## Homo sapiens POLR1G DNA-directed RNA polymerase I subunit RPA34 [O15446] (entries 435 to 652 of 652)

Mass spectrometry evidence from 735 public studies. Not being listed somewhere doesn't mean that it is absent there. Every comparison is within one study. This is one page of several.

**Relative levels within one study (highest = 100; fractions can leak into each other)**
- HLE cells 100, HLF cells 77, HuH-1 cells 55, HuH-6 cells 51, down to SNU-387 cells 16
- BLM cells 100, SK-MEL-147 cells 61, K562 cells 55, Jurkat cells 49, down to NCI-H1975 cells 25
- HLE cells 100, HLF cells 76, HuH-1 cells 55, Huh-6 cells 51, down to SNU-387 cells 16
- NCI-H23 cells culture medium 100, NCI-H1437 cells culture medium 43, NCI-H1975 cells culture medium 33
- IGROV1 cells 100, JHOC-5 cells 94, ES-2 cells 84, A2780 cells 56, down to OVSAHO cells 23
- K562 cells 100, MOLM-16 cells 64, NOMO-1 cells 37

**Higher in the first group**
- human A1847 ovarian cancer cells; dBET6-resistant vs parental: 1.6x (n=4)
- human A1847 ovarian cancer cells; thalidomide-degrader-resistant vs parental: 1.8x (n=4)
- primary B cells isolated from human peripheral blood and cultured; EBV infection (2 days) vs uninfected: 1.5x (n=3)
- primary B cells isolated from human peripheral blood and cultured; EBV infection (4 days) vs uninfected: 1.8x (n=3)
- primary B cells isolated from human peripheral blood and cultured; EBV infection (7 days) vs uninfected: 1.6x (n=3)
- human BT-549 breast cancer cells vs human MCF-10A breast epithelial cells; BT-549 triple-negative breast cancer cells vs non-tumorigenic MCF-10A cells: 3.5x (n=9)
- human Caco-2 cells; TNFa-mix vs untreated: 2.1x (n=6)
- human cultured cells; cysteine vs untreated: 1.5x (n=3)
- laser-microdissected epithelial cells from human fallopian tube lesions and high-grade serous carcinoma; invasive carcinoma vs FOXJ1-negative epithelium: 1.8x (n=6)
- human HEK293T cells; cPDS vs untreated: 2.1x (n=5)
- human Hep3B hepatoma cells with endogenous PNPLA3 (HiBiT-tagged); PNPLA3-I148M vs wild-type PNPLA3: 1.4x (n=8)
- human HT-1080 cells; NCGC-6782 (1 µM, 24 h) vs DMSO: 1.6x (n=4)
- human HT-29 colorectal adenocarcinoma cells; 50 µM mitragynine (24 h) vs DMSO vehicle: 2.1x (n=5)
- day-12 induced neurons derived from human H9 embryonic stem cells; FAM134A/B/C, TEX264 and CCPG1 quintuple knockout vs wild type: 1.4x (n=3)
- human induced pluripotent stem cells 201B7 vs human dermal fibroblasts HDF1388 in culture; iPSC 201B7 vs parental dermal fibroblasts: 3.9x (n=3)
- human induced pluripotent stem cells differentiated into keratinocytes in culture; passage 0 vs day 17 of differentiation: 1.5x (n=5)
- lung tissue of non-small cell lung cancer patients; lung tumor vs normal tumor-adjacent tissue: 1.8x (n=25)
- IL-2 expanded human MAIT cells isolated from blood and cultured; stimulation (anti-CD3/CD28, IL-12, IL-18, 18 h) vs IL-2 only: 1.7x (n=4)
- primary human myotubes differentiated in culture from skeletal muscle myoblasts in serum-free medium; day 10 vs day 1 of differentiation, without IGF1: 1.6x (n=4)
- primary human myotubes differentiated in culture from skeletal muscle myoblasts in serum-free medium; day 10 vs day 1 of differentiation, with IGF1: 1.6x (n=4)
- laser-microdissected cells from formalin-fixed prostate tissue of a patient with signet ring cell carcinoma; signet ring carcinoma cells vs non-cancerous epithelial cells: 2.2x (n=3)
- human induced pluripotent stem cell-derived retinal pigment epithelium monolayers; 12 h after enzymatic dissociation vs undissociated monolayer: 1.3x (n=3)
- human induced pluripotent stem cell-derived retinal pigment epithelium monolayers; 48 h after enzymatic dissociation vs undissociated monolayer: 1.9x (n=3)
- in vitro differentiated human SGBS adipocytes; rosiglitazone vs DMSO (8 days): 1.5x (n=3)
- in vitro stimulated primary human T cells; chronic vs acute stimulation at day 8: 1.6x (n=3)
- human U251 glioblastoma cells under continuous temozolomide treatment; temozolomide for 6 days vs untreated: 1.5x (n=5)

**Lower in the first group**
- human 1BR3-hTERT immortalized fibroblasts; 6 Gy irradiation (48 h) vs untreated, in PBRM1 knockout cells: 1.4x (n=2)
- human 22Rv1 prostate cancer cells; PeS-9 (4 µM, 48 h) vs DMSO vehicle: 1.8x (n=3)
- human A375 melanoma cells; A922500 (DGAT1 inhibitor, 72 h) vs untreated: 1.7x (n=3)
- human A549 lung carcinoma cells (lysate); actinomycin D + nutlin-3a vs untreated: 1.6x (n=3)
- human A549 cells; influenza A virus infection (18 h) vs mock: 2x (n=3)
- human A549 lung carcinoma cells; PRDX6 knockdown vs control siRNA: 1.7x (n=3)
- human A549 lung carcinoma cells; PRDX6 knockdown vs control siRNA, both with 4 Gy ionizing radiation: 1.5x (n=3)
- human ASC/TERT1 adipose-derived mesenchymal stem cells carrying an empty vector; osteogenic induction for 14 days vs growth medium (day 0), mock control cells: 1.9x (n=3)
- 10-week cortical organoids differentiated from human induced pluripotent stem cells vs human induced pluripotent stem cells (UCLiOO017-A-1 line); cortical organoids (IDMA medium) vs undifferentiated iPSCs: 240x (n=3)
- human neural stem cells differentiated in culture for 14 days vs human neural stem cells in culture; 14 days of differentiation (PBS) vs undifferentiated: 1.7x (n=3)
- embryoid bodies differentiated from human hi12 iPSCs vs human hi12 induced pluripotent stem cells; embryoid bodies vs iPSCs: 1.3x (n=3)
- embryoid bodies differentiated from human H9 embryonic stem cells vs human H9 embryonic stem cells; embryoid body differentiation vs undifferentiated stem cells: 1.3x (n=3)
- embryoid bodies differentiated from human HS980 embryonic stem cells vs human HS980 embryonic stem cells; embryoid body differentiation vs undifferentiated stem cells: 1.5x (n=3)
- human H1688 small cell lung cancer cells stably expressing ZsGreen; ADAM12S overexpression vs ZsGreen control: 1.9x (n=3)
- human HCC827 lung adenocarcinoma cells; gefitinib-resistant HCC827/GR vs parental HCC827: 2.2x (n=3)
- human Flp-In T-REx HEK293 cells inducibly expressing V5-FLAG-tagged GCase or empty vector; E326K GCase overexpression vs empty vector: 1.3x (n=2)
- human HEK293T cells; chronic heat stress 39 °C for 4 days vs 37 °C, Hsp90α knockout: 1.5x (n=3)
- human HEK293T cells; chronic heat stress 39 °C for 4 days vs 37 °C, Hsp90β knockout: 1.7x (n=3)
- human HEK293T cells; MG132 vs DMSO in complete medium: 1.6x (n=4)
- human HEK293T cells; MG132 vs DMSO in cysteine-free medium: 1.8x (n=4)
- CD34-positive hematopoietic stem cells from mobilized peripheral blood of healthy donors, expanded in vitro; 14 days on 2D polystyrene vs day 0: 1.9x (n=4)
- CD34-positive hematopoietic stem cells from mobilized peripheral blood of healthy donors, expanded in vitro; 14 days on 3D PDMS scaffolds vs day 0: 1.6x (n=4)
- human HL-60 acute myeloid leukemia cells; venetoclax-azacitidine resistant subline vs parental: 1.7x (n=4)
- human HL-60 clone 15 cells; sodium butyrate (0.5 mM, 5 days) vs undifferentiated: 1.6x (n=4)
- secreted proteins in serum-free conditioned medium of human HS-5 bone marrow stromal cells; LYN knockout vs wild type: quantified only in LYN WT (n=3)
- human hTERT RPE-1 retinal pigment epithelial cells; ionizing radiation-induced senescence vs proliferating cells: 1.9x (n=4)
- human imBMEP-A immortalized bone marrow erythroid progenitor cells; day 7 vs day 0 of differentiation: 2.6x (n=8)
- NP-40-soluble fraction of human IMR90 lung fibroblasts; replicative senescent vs proliferative, both ATP-supplemented: 1.8x (n=4)
- total lysate of human IMR90 lung fibroblasts; replicative senescent vs proliferative: 1.5x (n=4)
- proliferative early-passage human IMR90 lung fibroblasts; Inflachromene (5 days) vs untreated: 1.7x (n=3)
- proliferative early-passage human IMR90 lung fibroblasts; serum starvation (0.01% FBS, 1 day) vs complete medium: 2.4x (n=3)
- induced hepatocytes differentiated from human iPSCs in culture vs human induced pluripotent stem cells; induced hepatocytes vs iPSCs, both control: 4.8x (n=5)
- human hiPSC-derived Ngn2-induced neurons vs human hiPSCs; Ngn2-induced neurons (18 days) vs hiPSCs: 5.7x (n=2)
- H9 human embryonic stem cells differentiating into induced neurons by NGN2 induction; day 1 vs day 0 of neuronal differentiation: 2.2x (n=2)
- H9 human embryonic stem cells differentiating into induced neurons by NGN2 induction; day 2 vs day 0 of neuronal differentiation: 3x (n=2)
- H9 human embryonic stem cells differentiating into induced neurons by NGN2 induction; day 4 vs day 0 of neuronal differentiation: 3.3x (n=2)
- H9 human embryonic stem cells differentiating into induced neurons by NGN2 induction; day 6 vs day 0 of neuronal differentiation: 3.5x (n=2); this study has 3 more such comparisons
- human iPSC-derived cells carrying doxycycline-inducible NGN2, cultured feeder-free; day 7 of neuronal induction vs undifferentiated iPSCs: 5.6x (n=3)
- human iPSC-derived cells carrying doxycycline-inducible NGN2, cultured feeder-free; day 14 of neuronal induction vs undifferentiated iPSCs: 5.8x (n=3)
- human iPSC-derived endothelial cells vs human induced pluripotent stem cells; iPSC-derived endothelial cells (day 21) vs undifferentiated iPSCs: 3.4x (n=3)
- human induced pluripotent stem cells differentiated into keratinocytes in culture; day 17 of differentiation vs day 0: 4.1x (n=5)
- human KOLF2.1J iPSCs differentiated into neurons in culture; day 3 of neuronal differentiation vs undifferentiated iPSCs: 1.8x (n=5)
- human KOLF2.1J iPSCs differentiated into neurons in culture; day 7 of neuronal differentiation vs undifferentiated iPSCs: 3.5x (n=5)
- human KOLF2.1J iPSCs differentiated into neurons in culture; day 10 of neuronal differentiation vs undifferentiated iPSCs: 4x (n=5)
- human KOLF2.1J iPSCs differentiated into neurons in culture; day 14 of neuronal differentiation vs undifferentiated iPSCs: 4.7x (n=5); this study has 2 more such comparisons
- human NGN3-inducible iPSC-derived neurons (NGN3m line) differentiated in culture; day 3 vs day 0 of doxycycline-induced NGN3 differentiation: 1.9x (n=3)
- human NGN3-inducible iPSC-derived neurons (NGN3m line) differentiated in culture; day 5 vs day 0 of doxycycline-induced NGN3 differentiation: 1.7x (n=3)
- human Ff-I01 iPSCs differentiated into hepatocyte-like cells in 2D culture; day 9 of differentiation vs day 0 iPSCs: 1.4x (n=3)
- human Ff-I01 iPSCs differentiated into hepatocyte-like cells in 2D culture; day 13 of differentiation vs day 0 iPSCs: 1.3x (n=3)
- human Ff-I01 iPSCs differentiated into hepatocyte-like cells in 2D culture; day 17 of differentiation vs day 0 iPSCs: 2.9x (n=2)
- human Ff-I01 iPSCs differentiated into hepatocyte-like cells in 2D culture; day 21 of differentiation vs day 0 iPSCs: 4.2x (n=3)
- human jejunal enteroids derived from adult stem cells; apical-out suspension culture vs Matrigel culture, both in differentiation medium for 6 days: 4.3x (n=4)
- chronically BRAF-inhibitor adapted human K029A melanoma cells; pitavastatin (24 h) vs DMSO, in LacZ-expressing cells: 1.3x (n=3)
- human K562 cells with SNORD91A gene inactivated; PMA vs untreated, in SNORD91A-inactivated cells: 1.7x (n=4)
- NP-40-soluble proteins of human K562 cells; heat shock (0 h recovery) vs mock shock: 1.3x (n=3)
- human LNCaP prostate cancer cells vs human RWPE-1 benign prostate epithelial cells; LNCaP prostate cancer cells vs benign RWPE-1 cells, both in MEM: 1.5x (n=3)
- human LNCaP cells grown in charcoal-stripped serum medium; 10 nM R1881 vs ethanol vehicle: 2.1x (n=3)
- human LUHMES cells differentiated towards neurons in culture; day 15 of differentiation vs day 0, wild type: 5.2x (n=3)
- human MCF10A cells; TGF-β1 (10 days) vs untreated: 1.3x (n=2)
- human MCF7 breast cancer cells; long-term estrogen-deprived (LTED) cells in their own estrogen-free medium vs parental cells in normal medium: 1.6x (n=3)
- human MCF7 breast cancer cells; long-term estrogen deprivation vs parental regular medium: 1.7x (n=3)
- human MDA-MB-231 breast cancer cells; palbociclib (7 days) vs DMSO, in serum-containing medium: 2.9x (n=2)
- human MDA-MB-231 breast cancer cells; palbociclib (7 days) vs DMSO, serum-free medium for the last 24 h: 1.9x (n=3)
- human MDA-MB-231 triple-negative breast cancer cells; radioresistant vs parental (radiosensitive): 1.7x (n=3)
- 3D neural stem cell spheroids derived from human SBAD2 iPSCs by neural induction vs human SBAD2 induced pluripotent stem cells; day 21 neural stem cells vs day 0 iPSCs: quantified only in hiPSC D0 (n=5)
- human high-grade serous ovarian cancer cells; MEK inhibitor (72 h) vs DMSO: quantified only in DMSO (n=3)
- human PANC-1 pancreatic cancer cells; RMC-7977 (168 h) vs DMSO: 1.6x (n=3)
- human PC3 prostate cancer cells vs human RWPE-1 benign prostate epithelial cells; PC3 prostate cancer cells vs benign RWPE-1 cells, both in MEM: 1.8x (n=3)
- human ReNcell neural stem cells differentiated into neurons; day 3 vs day 0 of neuronal induction, 2D culture: 2.3x (n=2)
- human ReNcell neural stem cells differentiated into neurons; day 8 vs day 0 of neuronal induction, 2D culture: 3.1x (n=2)
- human ReNcell neural stem cells differentiated into neurons; day 18 vs day 0 of neuronal induction, 2D culture: 2.7x (n=2)
- human ReNcell neural stem cells differentiated into neurons; day 3 vs day 0 of neuronal induction, 3D culture: 2.3x (n=2); this study has 2 more such comparisons
- human RPE1 cells arrested in G1 with palbociclib; palbociclib 6 days vs 2 days: 1.3x (n=3)
- human RPE1 cells arrested in G1 with palbociclib; palbociclib alone (enlarged) vs palbociclib plus Torin1 for 6 days: 1.3x (n=3)
- human SH-SY5Y neuroblastoma cells; retinoic acid then retinoic acid plus TPA in 10% FBS for 6 days vs undifferentiated: 1.9x (n=3)
- human SH-SY5Y neuroblastoma cells; retinoic acid in 3% FBS for 6 days vs undifferentiated: 2x (n=3)
- human SH-SY5Y neuroblastoma cells; retinoic acid then retinoic acid plus TPA in 3% FBS for 6 days vs undifferentiated: 2.7x (n=3)
- PMA-differentiated human THP-1 macrophages vs human THP-1 cells; PMA-differentiated M0 macrophages vs undifferentiated THP-1 monocytes: 1.7x (n=3)
- human naive pluripotent stem cells differentiated in 2D culture toward trophectoderm; 2% DMSO vs N2B27 medium without DMSO: 1.8x
- human U251 glioblastoma cells; 10 µM L41 (72 h) vs untreated: 1.9x (n=3)
- human WI-38 fibroblast cells; aging vs control: 2.1x

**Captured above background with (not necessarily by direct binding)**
- nuclear extract pull-downs from human diffuse midline glioma cells; CBX2 pull-down vs parental control: 4.3x (n=3)
- BioID streptavidin pull-downs of BirA*-ARGLU1 from human Flp-In T-REx 293 cells vs streptavidin pull-downs of BirA* control from human Flp-In T-REx 293 cells; BirA*-ARGLU1 pull-down vs BirA* alone, both vehicle-treated: quantified only in ARGLU1 vehicle (n=2)
- anti-RNA polymerase I (RP4194) immunoprecipitates from nucleoli of human HCT116 cells; RNA pol I (RP4194) immunoprecipitation vs normal IgG control: quantified only in Pol I IP (n=4)
- anti-GFP pull-downs from human HCT116 cells; TSR1-GFP pull-down vs untagged control: 4.7x (n=3)
- anti-GFP pull-downs from human HEK293 cells expressing ZCCHC4-GFP vs anti-GFP pull-downs from human HEK293 cells expressing GFP; ZCCHC4-GFP pull-down vs GFP alone: quantified only in ZCCHC4-GFP (n=6)
- StrepTactin pull-downs from human HEK293 Flp-In T-REx cells; wild-type FUBI-eS30-StHA pull-down vs HASt-GFP pull-down: quantified only in FUBI-eS30 WT (n=3)
- StrepTactin pull-downs from human HEK293 Flp-In T-REx cells; G73,74A FUBI-eS30-StHA pull-down vs HASt-GFP pull-down: quantified only in G73,74A mutant (n=3)
- StrepTactin pull-downs from human HEK293 Flp-In T-REx cells; G74V FUBI-eS30-StHA pull-down vs HASt-GFP pull-down: quantified only in G74V mutant (n=3)
- human 293T cells; organic solvent extraction of cross-linked nucleic acid-protein complexes vs total cell lysate: 5x (n=3)
- anti-FLAG pull-downs from human HEK293T cells; FLAG-Nup50 (aa 1-120) pull-down vs empty vector: 4x (n=3)
- Strep pull-downs from human HEK293T cells; Strep-Nsp8 (with Nsp7) pull-down vs mock-transfected control pull-down: quantified only in Strep-Nsp8 with Nsp7 (n=3)
- streptavidin-bead pull-downs from human HEK293T cell lysate; nucleosome pull-down vs empty beads: quantified only in nucleosome (n=3)
- anti-GFP pull-downs from human K562 cells; GFP-USP7 pull-down vs GFP alone: quantified only in GFP-USP7 (n=3)
- streptavidin BioID pull-downs from human LX-2 hepatic stellate cells; BirA-YAP pull-down vs BirA empty: 2.8x (n=3)
- streptavidin BioID pull-downs from human LX-2 hepatic stellate cells; BirA-TAZ pull-down vs BirA empty: 3.5x (n=3)
- anti-EVI1 immunoprecipitates from nuclear lysates of human MUTZ3 cells vs IgG control immunoprecipitates from nuclear lysates of human MUTZ3 cells; EVI1 IP vs IgG IP, in 4x PLDLS cells: quantified only in EVI1 IP PLDLS (n=3)
- immunoprecipitates from human U2OS cells; anti-SUMO2/3 IP vs control IgG IP, in wild-type cells: quantified only in WT SUMO2/3 IP (n=3)
- immunoprecipitates from human U2OS cells; anti-SUMO2/3 IP vs control IgG IP, in SENP3 knockout cells: quantified only in KO SUMO2/3 IP (n=3)
- anti-ARID1A co-immunoprecipitations from human UROtsa urothelial cells; ARID1A antibody pull-down vs IgG control: 8.3x (n=3)
- pull-downs from lysates of BRCA1-corrected human UWB1.289 ovarian cancer cells; MXP probe pull-down vs DMSO beads: quantified only in Corrected MXP (n=2)
- pull-downs from lysates of BRCA1-corrected human UWB1.289 ovarian cancer cells; MXP probe pull-down vs negative-control probe MXP-NC: quantified only in Corrected MXP (n=2)

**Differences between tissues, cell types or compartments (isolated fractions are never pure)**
- Homo sapiens; cancer-associated fibroblasts vs cancer cell lines: 3.1x lower (n=3)
- Homo sapiens CD4+ T cells; nucleus vs cytosol, resting cells: 5.3x higher (n=3)
- Homo sapiens cultured cells; nucleus vs cytoplasm in mock-infected cells: 100x higher (n=4)
- laser-microdissected epithelial cells from human fallopian tube lesions and high-grade serous carcinoma; FOXJ1-positive vs FOXJ1-negative epithelium: 1.7x lower (n=25)
- Homo sapiens; foreskin fibroblasts vs H9 embryonic stem cells: 1.7x lower (n=3)
- Homo sapiens; foreskin fibroblasts vs HS980 embryonic stem cells: 1.9x lower (n=3)
- Homo sapiens foreskin fibroblasts; nuclear vs cytoplasmic fraction, mock-infected: 7.4x higher (n=3)
- Homo sapiens HEK293F cells; nuclear fraction vs cytoplasmic fraction: 5.2x higher (n=4)
- Homo sapiens; HLE cells vs PH5CH hepatocytes: 1.9x higher (n=3)
- human neural stem cells; nucleus vs whole cell input: 2.3x higher (n=4)
- human neural stem cells; nucleus vs cytosol: 2.2x higher (n=4)
- Homo sapiens; PC3 vs 22RV1 cells, both vehicle controls in full medium: 2.6x lower (n=2)

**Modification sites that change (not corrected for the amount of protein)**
- S126 phosphorylation (O15446): human MIA PaCa-2 cells; 10% serum (10 min) vs untreated: 540x higher (n=4)
- S128 phosphorylation (O15446): human BT-474 cells; 10% serum (10 min) vs untreated: 81x higher (n=4)
- S128 phosphorylation (O15446): human cardiac myocytes (HCM) in culture; 10% serum (10 min) vs untreated: 2.7x higher (n=4)
- S128 phosphorylation (O15446): human DLD-1 cells; 10% serum (10 min) vs untreated: 3.5x higher (n=4)
- S128 phosphorylation (O15446): human NCI-H358 lung cancer cells; MRTX1257 (24 h) vs DMSO: 1.4x lower (n=4)
- S128 phosphorylation (O15446): human HCT116 cells; Salmonella infection (30 min) vs uninfected: 2.3x lower (n=3)
- S128 phosphorylation (O15446): human HCT116 cells; Salmonella infection (2 h) vs uninfected: 2.7x lower (n=3)
- S128 phosphorylation (O15446): human MDA-MB-231 breast cancer cells; 500 nM HSND80 (24 h) vs DMSO: 2.8x lower (n=4)
- S136 phosphorylation (O15446): human BT-474 cells; 10% serum (10 min) vs untreated: 45x higher (n=4)
- S136 phosphorylation (O15446): human cardiac myocytes (HCM) in culture; 10% serum (10 min) vs untreated: 2.6x higher (n=4)
- S136 phosphorylation (O15446): human DLD-1 cells; 10% serum (10 min) vs untreated: 3.5x higher (n=4)
- S136 phosphorylation (O15446): human NCI-H358 lung cancer cells; MRTX1257 (24 h) vs DMSO: 1.4x lower (n=4)
- S136 phosphorylation (O15446): human MCF-7 breast cancer cells; FGF4 (1 h) vs untreated: 3.4x higher (n=3)
- S136 phosphorylation (O15446): human MDA-MB-231 breast cancer cells; 500 nM HSND80 (4 h) vs DMSO: 2.1x lower (n=4)
- S136 phosphorylation (O15446): human MDA-MB-231 breast cancer cells; 500 nM HSND80 (24 h) vs DMSO: 2.9x lower (n=4)
- S136 phosphorylation (O15446): human RPE-1 retinal pigment epithelial cells; kinase-dead DYRK1A(K188R)-SFB vs wild-type DYRK1A-SFB overexpression: 1.4x lower (n=4)
- S136 phosphorylation (O15446): human pluripotent stem cells differentiating into cerebral organoids; 8 days vs 0 min of differentiation: 1.3x lower (n=4)
- S136 phosphorylation (O15446): human U251 glioblastoma cells; 10 µM ALGERNON (72 h) vs untreated: 3.1x higher (n=4)
- S163 phosphorylation (O15446): human cardiac myocytes (HCM) in culture; 10% serum (10 min) vs untreated: 13x higher (n=4)
- S172 phosphorylation (O15446): human BL-2 Burkitt lymphoma cells; 30 min anti-IgM stimulation vs unstimulated, both with DMSO solvent: 3.4x lower (n=2)
- S172 phosphorylation (O15446): human HCT116 cells; Salmonella infection (30 min) vs uninfected: 2x lower (n=3)
- S172 phosphorylation (O15446): human HCT116 cells; Salmonella infection (2 h) vs uninfected: 2.8x lower (n=3)
- S172 phosphorylation (O15446): human PANC-1 pancreatic carcinoma cells; vvDD-IL2 vaccinia virus infection vs mock: 1.7x lower (n=4)
- S172 phosphorylation (O15446): human pancreatic ductal adenocarcinoma cells; copanlisib (24 h) vs vehicle control (24 h): 2.3x lower (n=3)
- S172 phosphorylation (O15446): human pancreatic ductal adenocarcinoma cells; copanlisib plus subasumstat (24 h) vs vehicle control (24 h): 2.3x lower (n=3)
- S172 phosphorylation (O15446): human RPE1 epithelial cells; DYRK1B-SFB overexpression (doxycycline, 36 h) vs DYRK1B control line: 1.6x higher (n=2)
- S172 phosphorylation (O15446): human RPE-1 retinal pigment epithelial cells; DYRK1A(WT)-SFB overexpression vs parental: 2.4x lower (n=4)
- S172 phosphorylation (O15446): human RPE-1 retinal pigment epithelial cells; kinase-dead DYRK1A(K188R)-SFB vs wild-type DYRK1A-SFB overexpression: 2.5x higher (n=4)
- S172 phosphorylation (O15446): human pluripotent stem cells differentiating into cerebral organoids; 4 days vs 0 min of differentiation: 1.7x lower (n=4)
- S172 phosphorylation (O15446): human pluripotent stem cells differentiating into cerebral organoids; 8 days vs 0 min of differentiation: 1.6x lower (n=4)
- S172 phosphorylation (O15446): human SW-480 colorectal adenocarcinoma cells; LB-100 (4 µM, 12 h) vs untreated: 3.4x higher (n=4)
- S248 phosphorylation (O15446): human PANC-1 pancreatic carcinoma cells; vvDD-IL2 vaccinia virus infection vs mock: 1.6x lower (n=4)
- S27 phosphorylation (O15446): human cardiac myocytes (HCM) in culture; 10% serum (10 min) vs untreated: 42x lower (n=4)
- S27 phosphorylation (O15446): human HaCaT cells; 10% serum (10 min) vs untreated: 9.4x lower (n=4)
- S285 phosphorylation (O15446): human 5637 bladder cancer cells; hypoxia and glucose deprivation vs normoxia and glucose-replete: 3.4x lower (n=3)
- S285 phosphorylation (O15446): human A549 cells; HBSS starvation (1 h) vs fed DMEM: 1.6x lower (n=6)
- S285 phosphorylation (O15446): human cardiac myocytes (HCM) in culture; 10% serum (10 min) vs untreated: 3x higher (n=4)
- S285 phosphorylation (O15446): human NCI-H358 lung cancer cells; MRTX1257 (24 h) vs DMSO: 2.5x lower (n=4)
- S285 phosphorylation (O15446): human HCT116 cells; Salmonella infection (30 min) vs uninfected: 1.7x lower (n=3)
- S285 phosphorylation (O15446): human MIA PaCa-2 pancreatic cancer cells; MRTX1257 (24 h) vs DMSO: 2.2x lower (n=4)
- S285 phosphorylation (O15446): human OVCAR5 ovarian cancer cells; cisplatin for 24 h vs untreated, V5 control cells: 2.4x lower (n=4)
- S285 phosphorylation (O15446): human OVCAR5 ovarian cancer cells; cisplatin for 24 h vs untreated, V5-CT45 cells: 2.6x lower (n=4)
- S285 phosphorylation (O15446): human PANC-1 pancreatic carcinoma cells; vvDD-IL2 vaccinia virus infection vs mock: 1.7x lower (n=4)
- S285 phosphorylation (O15446): human pancreatic ductal adenocarcinoma cells; copanlisib (24 h) vs vehicle control (24 h): 3.4x lower (n=3)
- S285 phosphorylation (O15446): human pancreatic ductal adenocarcinoma cells; copanlisib plus subasumstat (24 h) vs vehicle control (24 h): 2.8x lower (n=3)
- S285 phosphorylation (O15446): human retinal pigment epithelial cells; okadaic acid vs untreated: 1.4x lower (n=3)
- S285 phosphorylation (O15446): human pluripotent stem cells differentiating into cerebral organoids; 4 days vs 0 min of differentiation: 1.8x lower (n=4)
- S285 phosphorylation (O15446): human pluripotent stem cells differentiating into cerebral organoids; 8 days vs 0 min of differentiation: 2.2x lower (n=4)
- S285 phosphorylation (O15446): human SW837 colorectal cancer cells; MRTX1257 (24 h) vs DMSO: 1.7x lower (n=4)
- S285 phosphorylation (O15446): human SW837 colorectal cancer cells; MRTX1257 (72 h) vs DMSO: 2x lower (n=4)
- S285 phosphorylation (O15446): human U251 glioblastoma cells; 10 µM L41 (72 h) vs untreated: 1.8x lower (n=4)
- S285 phosphorylation (O15446): human U251 glioblastoma cells; 10 µM ALGERNON (72 h) vs untreated: 2.4x higher (n=4)
- S285 phosphorylation (O15446): human U251 glioblastoma cells carrying doxycycline-inducible shRNA; DYRK1A knockdown (doxycycline 72 h) vs same cells without doxycycline: 1.6x higher (n=4)
- S309 phosphorylation (O15446): human PANC-1 pancreatic carcinoma cells; vvDD-IL2 vaccinia virus infection vs mock: 1.7x higher (n=4)
- S359 phosphorylation (O15446): FACS-sorted erythroid cells from in vitro differentiation of human CD34+ hematopoietic stem and progenitor cells; orthochromatic stage vs polychromatophilic stage: 1.7x lower (n=4)
- S359 phosphorylation (O15446): human OVCAR5 ovarian cancer cells; cisplatin for 24 h vs untreated, V5 control cells: 1.9x lower (n=4)
- S359 phosphorylation (O15446): human OVCAR5 ovarian cancer cells; cisplatin for 24 h vs untreated, V5-CT45 cells: 2.5x lower (n=4)
- S459 phosphorylation (O15446): human PANC-1 pancreatic carcinoma cells; vvDD-IL2 vaccinia virus infection vs mock: 2.4x lower (n=4)
- S459 phosphorylation (O15446): human retinal pigment epithelial cells; USP7 inhibitor (2 h) vs untreated: 1.9x higher (n=3)
- S459 phosphorylation (O15446): human retinal pigment epithelial cells; USP7 inhibitor (4 h) vs untreated: 2.6x higher (n=2)
- S459 phosphorylation (O15446): human RPE-1 retinal pigment epithelial cells; DYRK1A(WT)-SFB overexpression vs parental: 3x lower (n=4)
- S459 phosphorylation (O15446): human RPE-1 retinal pigment epithelial cells; kinase-dead DYRK1A(K188R)-SFB vs wild-type DYRK1A-SFB overexpression: 2.6x higher (n=4)
- S459 phosphorylation (O15446): human pluripotent stem cells differentiating into cerebral organoids; 8 days vs 0 min of differentiation: 2x lower (n=4)
- S488 phosphorylation (O15446): human cardiac myocytes (HCM) in culture; 10% serum (10 min) vs untreated: 2.4x higher (n=4)
- S490 phosphorylation (O15446): human ACHN kidney cancer cells with RICTOR shRNA vs human ACHN kidney cancer cells with scrambled shRNA; RICTOR shRNA vs scrambled shRNA, both after ionizing irradiation: 7.4x lower (n=4)
- T171 phosphorylation (O15446): human pluripotent stem cells differentiating into cerebral organoids; 4 days vs 0 min of differentiation: 1.6x lower (n=4)
- T171 phosphorylation (O15446): human pluripotent stem cells differentiating into cerebral organoids; 8 days vs 0 min of differentiation: 1.6x lower (n=4)
- T19 phosphorylation (O15446): human cardiac myocytes (HCM) in culture; 10% serum (10 min) vs untreated: 20x higher (n=4)
- T19 phosphorylation (O15446): human SU-DHL-4 cells; additional 10% serum (10 min) vs untreated: 81x lower (n=4)
- T282 phosphorylation (O15446): human pluripotent stem cells differentiating into cerebral organoids; 4 days vs 0 min of differentiation: 2x lower (n=4)
- T282 phosphorylation (O15446): human pluripotent stem cells differentiating into cerebral organoids; 8 days vs 0 min of differentiation: 2.4x lower (n=4)
- T287 phosphorylation (O15446): human RPE1 epithelial cells; DYRK1B-SFB overexpression (doxycycline, 36 h) vs DYRK1B control line: 6.5x lower (n=2)